# Proteins co-purifying with V5-tagged Unr versus empty-vector control after nuclease treatment in Drosophila S2 cells

Unr is a Drosophila cold-shock-domain RNA-binding protein that represses translation of target mRNAs. S2 cells depleted of endogenous Unr by RNAi were transfected with V5-tagged wild-type Unr or an empty vector and UV-crosslinked. Anti-V5 immunoprecipitates were washed in the presence of benzonase to digest RNA, so that proteins tethered only through RNA are released.

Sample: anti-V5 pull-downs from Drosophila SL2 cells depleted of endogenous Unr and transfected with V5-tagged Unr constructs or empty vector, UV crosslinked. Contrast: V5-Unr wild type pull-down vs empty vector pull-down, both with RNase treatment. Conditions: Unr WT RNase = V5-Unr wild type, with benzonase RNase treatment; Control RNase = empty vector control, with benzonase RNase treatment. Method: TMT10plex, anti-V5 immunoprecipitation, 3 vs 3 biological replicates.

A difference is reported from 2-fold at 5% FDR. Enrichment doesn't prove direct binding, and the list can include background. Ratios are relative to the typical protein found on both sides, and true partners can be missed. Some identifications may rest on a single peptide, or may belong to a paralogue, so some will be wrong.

Of 1735 proteins compared, 1 was enriched.

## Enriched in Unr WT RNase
- Unr (RNA-binding protein Unr)	5.5×, 3/3 agree

The tagged Unr bait stands clearly above the empty-vector background once RNA is digested.